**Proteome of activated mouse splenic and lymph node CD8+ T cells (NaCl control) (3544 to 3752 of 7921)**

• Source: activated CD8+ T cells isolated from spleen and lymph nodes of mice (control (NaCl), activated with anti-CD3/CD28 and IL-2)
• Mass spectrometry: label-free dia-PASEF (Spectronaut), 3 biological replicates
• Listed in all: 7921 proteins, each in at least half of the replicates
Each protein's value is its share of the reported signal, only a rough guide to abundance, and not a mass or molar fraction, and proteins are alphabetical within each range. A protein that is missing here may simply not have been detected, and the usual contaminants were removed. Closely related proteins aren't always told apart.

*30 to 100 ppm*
• 3110040N11Rik – UPF0235 protein C15orf40 homolog [Q9CRC3]
• Acbd6 – Acyl-CoA-binding domain-containing protein 6 [Q9D061]
• Adpgk – ADP-dependent glucokinase [Q8VDL4]
• Akap1 – A-kinase anchor protein 1, mitochondrial [O08715]
• Anapc2 – Anaphase-promoting complex subunit 2 [Q8BZQ7]
• Ankle2 – Ankyrin repeat and LEM domain-containing protein 2 [Q6P1H6]
• Arfrp1 – ADP-ribosylation factor-related protein 1 [Q8BXL7]
• Armc6 – Armadillo repeat-containing protein 6 [Q8BNU0]
• Asb6 – Ankyrin repeat and SOCS box protein 6 [Q91ZU1]
• Ate1 – Arginyl-tRNA--protein transferase 1 [Q9Z2A5]
• Brat1 – Integrator complex assembly factor BRAT1 [Q8C3R1]
• Carnmt1 – Carnosine N-methyltransferase [Q80UY1]
• Casp6 – Caspase-6 [O08738]
• Cd8b – T-cell surface glycoprotein CD8 beta chain [P10300]
• Cds2 – Phosphatidate cytidylyltransferase 2 [Q99L43]
• Chm – Rab proteins geranylgeranyltransferase component A [A2AD03]
• Chmp1a – Charged multivesicular body protein 1a [Q921W0]
• Chmp2a – Charged multivesicular body protein 2a [Q9DB34]
• Chuk – Inhibitor of nuclear factor kappa-B kinase subunit alpha [Q60680]
• Cobll1 – Cordon-bleu protein-like 1 [Q3UMF0]
• Cox7c – Cytochrome c oxidase subunit 7C, mitochondrial [P17665]
• Cyb5r3 – NADH-cytochrome b5 reductase 3 [Q9DCN2]
• Cyba – Cytochrome b-245 light chain [Q61462]
• Dctn5 – Dynactin subunit 5 [Q9QZB9]
• Dennd10 – DENN domain-containing protein 10 [Q9D8N2]
• Dennd2d – DENN domain-containing protein 2D [S4R219]
• Dph1 – 2-(3-amino-3-carboxypropyl)histidine synthase subunit 1 [Q5NCQ5]
• Dusp11 – RNA/RNP complex-1-interacting phosphatase [Q6NXK5]
• Ehd3 – EH domain-containing protein 3 [Q9QXY6]
• Elf2 – ETS-related transcription factor Elf-2 [Q9JHC9]
• Elp2 – Elongator complex protein 2 [Q91WG4]
• Elp6 – Elongator complex protein 6 [Q8BK75]
• Eurl – Protein EURL homolog [Q9D7G4]
• Exoc2 – Exocyst complex component 2 [Q9D4H1]
• Fbxo22 – F-box only protein 22 [Q78JE5]
• Fbxo3 – F-box only protein 3 [Q9DC63]
• Fdx2 – Ferredoxin-2, mitochondrial [Q9CPW2]
• Focad – Focadhesin [A2AKG8]
• Fos – Protein c-Fos [P01101]
• Fpgs – Folylpolyglutamate synthase, mitochondrial [P48760]
• Gins1 – DNA replication complex GINS protein PSF1 [Q9CZ15]
• Gipc1 – PDZ domain-containing protein GIPC1 [Q9Z0G0]
• Grpel2 – GrpE protein homolog 2, mitochondrial [O88396]
• Gtf3c3 – General transcription factor IIIC, polypeptide 3 [Q3TMP1]
• Gtf3c5 – General transcription factor 3C polypeptide 5 [Q8R2T8]
• Hacd3 – Very-long-chain (3R)-3-hydroxyacyl-CoA dehydratase 3 [Q8K2C9]
• Hemk2 – Methyltransferase HEMK2 [Q6SKR2]
• Hexb – Beta-hexosaminidase subunit beta [P20060]
• Hook3 – Protein Hook homolog 3 [Q8BUK6]
• Hsdl1 – Inactive hydroxysteroid dehydrogenase-like protein 1 [Q8BTX9]
• Htt – Huntingtin [P42859]
• Igf2bp3 – Insulin-like growth factor 2 mRNA-binding protein 3 [Q9CPN8]
• Ikbkb – I-kappa-B kinase [Q5D0E0]
• Il12rb1 – Interleukin-12 receptor subunit beta-1 [Q60837]
• Inf2 – Inverted formin-2 [E9QLA5]
• Ipcef1 – Interactor protein for cytohesin exchange factors 1 [Q5DU31]
• Irag2 – Inositol 1,4,5-triphosphate receptor-associated 2 [G5E880]
• Isca1 – Iron-sulfur cluster assembly 1 homolog, mitochondrial [Q9D924]
• Kgd4 – Alpha-ketoglutarate dehydrogenase component 4 [Q9CQX8]
• Khdc4 – KH homology domain-containing protein 4 [Q3TCX3]
• Lonp2 – Lon protease homolog 2, peroxisomal [Q9DBN5]
• Lpcat1 – Lysophosphatidylcholine acyltransferase 1 [Q3TFD2]
• Lpp – Lipoma-preferred partner homolog [Q8BFW7]
• Lyrm4 – LYR motif-containing protein 4 [Q8K215]
• Malsu1 – Mitochondrial assembly of ribosomal large subunit protein 1 [Q9CWV0]
• Man2b2 – Epididymis-specific alpha-mannosidase [O54782]
• Map2k7 – Dual specificity mitogen-activated protein kinase kinase 7 [Q8CE90]
• Med19 – Mediator of RNA polymerase II transcription subunit 19 [Q8C1S0]
• Med21 – Mediator of RNA polymerase II transcription subunit 21 [Q9CQ39]
• Mfsd10 – Major facilitator superfamily domain-containing protein 10 [Q9D2V8]
• Mif4gd – MIF4G domain-containing protein [Q3UBZ5]
• Mllt11 – Protein AF1q [P97783]
• Mmab – Corrinoid adenosyltransferase MMAB [Q9D273]
• Mpi – Mannose-6-phosphate isomerase [Q924M7]
• Mrpl48 – 39S ribosomal protein L48, mitochondrial [E9QPQ8]
• Mtif2 – Translation initiation factor IF-2, mitochondrial [Q91YJ5]
• Mtnd4 – NADH-ubiquinone oxidoreductase chain 4 [P03911]
• Mtss1 – Protein MTSS 1 [Q8R1S4]
• Naglu – Naglu [O54752]
• Nedd1 – Protein NEDD1 [P33215]
• Ngly1 – Peptide-N(4)-(N-acetyl-beta-glucosaminyl)asparagine amidase [Q9JI78]
• Nkiras2 – NF-kappa-B inhibitor-interacting Ras-like protein 2 [Q9CR56]
• Nme7 – Nucleoside diphosphate kinase homolog 7 [Q9QXL8]
• Numb – Protein numb homolog [Q9QZS3]
• Nxn – Nucleoredoxin [P97346]
• Paxbp1 – PAX3- and PAX7-binding protein 1 [P58501]
• Pigs – GPI-anchor transamidase component PIGS [Q6PD26]
• Plgrkt – Plasminogen receptor (KT) [Q9D3P8]
• Polr3d – DNA-directed RNA polymerase III subunit RPC4 [Q91WD1]
• Pom121 – Nuclear envelope pore membrane protein POM 121 [Q8K3Z9]
• Ppef2 – Serine/threonine-protein phosphatase with EF-hands 2 [O35385]
• Ppp4r4 – Serine/threonine-protein phosphatase 4 regulatory subunit 4 [Q8C0Y0]
• Prkaa1 – 5'-AMP-activated protein kinase catalytic subunit alpha-1 [Q5EG47]
• Ptpn22 – Tyrosine-protein phosphatase non-receptor type 22 [P29352]
• Ptpn23 – Tyrosine-protein phosphatase non-receptor type 23 [Q6PB44]
• Rabep1 – Rab GTPase-binding effector protein 1 [O35551]
• Reep5 – Receptor expression-enhancing protein [G3X8R0]
• Rfk – Riboflavin kinase [Q8CFV9]
• Ripk2 – Receptor-interacting serine/threonine-protein kinase 2 [P58801]
• Rnf213 – E3 ubiquitin-protein ligase RNF213 [E9Q555]
• Samd1 – Sterile alpha motif domain-containing protein 1 [D3YXK1]
• Sdcbp – Syntenin-1 [O08992]
• Sec23a – Protein transport protein Sec23A [Q01405]
• Sec24a – Protein transport protein Sec24A [Q3U2P1]
• Sgf29 – SAGA-associated factor 29 [Q9DA08]
• Sigirr – Single Ig IL-1-related receptor [Q9JLZ8]
• Smc6 – Structural maintenance of chromosomes protein 6 [Q924W5]
• Smyd3 – Histone-lysine N-methyltransferase SMYD3 [Q9CWR2]
• Spast – Spastin [Q9QYY8]
• Sphk2 – Sphingosine kinase 2 [Q9JIA7]
• Spns1 – Protein spinster homolog 1 [Q8R0G7]
• Stt3b – Dolichyl-diphosphooligosaccharide--protein glycotransferase [A0A0R4J0D3]
• Tab1 – TGF-beta-activated kinase 1 and MAP3K7-binding protein 1 [Q8CF89]
• Tacc2 – Transforming acidic coiled-coil-containing protein 2 [E9Q9Z4]
• Tarbp2 – RISC-loading complex subunit TARBP2 [P97473]
• Tbcel – Tubulin-specific chaperone cofactor E-like protein [Q8C5W3]
• Tbpl1 – TATA box-binding protein-like 1 [P62340]
• Timm29 – Mitochondrial import inner membrane translocase subunit Tim29 [Q8BGX2]
• Tm9sf3 – Transmembrane 9 superfamily member 3 [Q9ET30]
• Tmco6 – Transmembrane and coiled-coil domain-containing protein 6 [Q8BQX5]
• Tmem126a – Transmembrane protein 126A [Q9D8Y1]
• Tmem33 – Transmembrane protein 33 [Q9CR67]
• Tmem43 – Transmembrane protein 43 [Q9DBS1]
• Tnfaip3 – Tumor necrosis factor alpha-induced protein 3 [Q60769]
• Tor1aip1 – Torsin-1A-interacting protein 1 [Q921T2]
• Traf4 – TNF receptor-associated factor 4 [Q61382]
• Trappc5 – Trafficking protein particle complex subunit 5 [Q9CQA1]
• Trim32 – E3 ubiquitin-protein ligase TRIM32 [Q8CH72]
• Trit1 – tRNA dimethylallyltransferase [Q80UN9]
• Tssc4 – U5 small nuclear ribonucleoprotein TSSC4 [Q9JHE7]
• Uba5 – Ubiquitin-like modifier-activating enzyme 5 [Q8VE47]
• Ubac1 – Ubiquitin-associated domain-containing protein 1 [Q8VDI7]
• Ubac2 – Ubiquitin-associated domain-containing protein 2 [Q8R1K1]
• Ube2e2 – Ubiquitin-conjugating enzyme E2 E2 [Q91W82]
• Ufsp2 – Ufm1-specific protease 2 [Q99K23]
• Vps33b – Vacuolar protein sorting-associated protein 33B [P59016]
• Vps53 – Vacuolar protein sorting-associated protein 53 homolog [Q8CCB4]
• Xrn1 – 5'-3' exoribonuclease 1 [A0A087WQN7]
• Zcchc17 – Zinc finger CCHC domain-containing protein 17 [Q9ESX4]
• Zdhhc20 – Palmitoyltransferase ZDHHC20 [Q5Y5T1]
• Znf706 – Zinc finger protein 706 [Q9D115]
• Znhit6 – Box C/D snoRNA protein 1 [Q3UFB2]
• Zwilch – Protein zwilch homolog [G3X9Z0]

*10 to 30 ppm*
• Akirin2 – Akirin-2 [B1AXD8]
• Atg5 – Autophagy protein 5 [Q99J83]
• Atp11b – Phospholipid-transporting ATPase IF [Q6DFW5]
• Brd8 – Bromodomain-containing protein 8 [Q8R3B7]
• Cd3e – T-cell surface glycoprotein CD3 epsilon chain [P22646]
• Cdc20 – Cell division cycle protein 20 homolog [Q9JJ66]
• Cdc45 – Cell division control protein 45 homolog [Q9Z1X9]
• Cdk17 – Cyclin-dependent kinase 17 [Q8K0D0]
• Cfap20 – Cilia- and flagella-associated protein 20 [Q8BTU1]
• Chmp3 – Charged multivesicular body protein 3 [Q9CQ10]
• Churc1 – Protein Churchill [Q6DG52]
• Ckap2l – Cytoskeleton-associated protein 2-like [Q7TS74]
• Degs1 – Sphingolipid delta(4)-desaturase DES1 [O09005]
• Desi1 – Desumoylating isopeptidase 1 [Q9CQT7]
• Dhodh – Dihydroorotate dehydrogenase (quinone), mitochondrial [O35435]
• Dnajc10 – DnaJ homolog subfamily C member 10 [Q9DC23]
• Dtd2 – D-aminoacyl-tRNA deacylase 2 [Q8BHA3]
• Ercc3 – General transcription and DNA repair factor IIH helicase/translocase subunit XPB [P49135]
• Gbp6 – Guanylate-binding protein 6 [A0A0G2JDV3]
• Gcfc2 – Intron Large complex component GCFC2 [Q8BKT3]
• Golga5 – Golgin subfamily A member 5 [Q9QYE6]
• Gramd1b – Protein Aster-B [Q80TI0]
• Hdac8 – Histone deacetylase 8 [Q8VH37]
• Helz2 – 3'-5' exoribonuclease HELZ2 [E9QAM5]
• Igf2bp2 – Insulin-like growth factor 2 mRNA-binding protein 2 [Q5SF07]
• Ints4 – Integrator complex subunit 4 [Q8CIM8]
• Itch – E3 ubiquitin-protein ligase Itchy [Q8C863]
• Itpr1 – Inositol 1,4,5-trisphosphate-gated calcium channel ITPR1 [P11881]
• Mad2l1bp – MAD2L1-binding protein [Q9DCX1]
• Mbd2 – Methyl-CpG-binding domain protein 2 [Q9Z2E1]
• Med24 – Mediator of RNA polymerase II transcription subunit 24 [Q99K74]
• Mettl13 – eEF1A lysine and N-terminal methyltransferase [Q91YR5]
• Mettl5 – rRNA N(6)-adenosine-methyltransferase METTL5 [Q8K1A0]
• Mob2 – MOB kinase activator 2 [Q8VI63]
• Nadk – NAD kinase [P58058]
• Ndufa11 – NADH dehydrogenase [ubiquinone] 1 alpha subcomplex subunit 11 [Q9D8B4]
• Nudt19 – Acyl-coenzyme A diphosphatase NUDT19 [P11930]
• Pagr1a – PAXIP1-associated glutamate-rich protein 1A [Q99L02]
• Pdrg1 – p53 and DNA damage-regulated protein 1 [P59048]
• Phactr4 – Phosphatase and actin regulator 4 [Q501J7]
• Pigk – GPI-anchor transamidase [Q9CXY9]
• Pik3c3 – Phosphatidylinositol 3-kinase catalytic subunit type 3 [Q6PF93]
• Pik3cd – Phosphatidylinositol-4,5-bisphosphate 3-kinase [Q3T9Y0]
• Polr2k – DNA-directed RNA polymerases I, II, and III subunit RPABC4 [Q63871]
• Polr3c – DNA-directed RNA polymerase III subunit RPC3 [Q9D483]
• Por – NADPH--cytochrome P450 reductase [P37040]
• Ppm1h – Protein phosphatase 1H [Q3UYC0]
• Raf1 – RAF proto-oncogene serine/threonine-protein kinase [Q99N57]
• Rgs1 – Regulator of G-protein signaling 1 [Q9JL25]
• Riox1 – Ribosomal oxygenase 1 [Q9JJF3]
• Rraga – Ras-related GTP-binding protein A [Q80X95]
• Rsbn1 – Lysine-specific demethylase 9 [Q80T69]
• Rwdd4 – RWD domain-containing protein 4 [Q9CPR1]
• Slc38a1 – Sodium-coupled neutral amino acid symporter 1 [Q8K2P7]
• Slc38a2 – Sodium-coupled neutral amino acid symporter 2 [Q8CFE6]
• Spty2d1 – Protein SPT2 homolog [Q68FG3]
• Stn1 – CST complex subunit STN1 [Q8K2X3]
• Tatdn1 – Deoxyribonuclease TATDN1 [Q6P8M1]
• Tia1 – Cytotoxic granule associated RNA binding protein TIA1 [P52912]
• Topbp1 – DNA topoisomerase 2-binding protein 1 [Q6ZQF0]
• Tprg1l – Tumor protein p63-regulated gene 1-like protein [Q9DBS2]
• Trim27 – Zinc finger protein RFP [Q62158]
• Trim56 – E3 ubiquitin-protein ligase TRIM56 [A0A0R4J0Q6]
• Vps35l – VPS35 endosomal protein-sorting factor-like [Q8BWQ6]
• Washc4 – WASH complex subunit 4 [Q3UMB9]
• Zmynd8 – Zinc finger, MYND-type-containing 8 [Q3U1M7]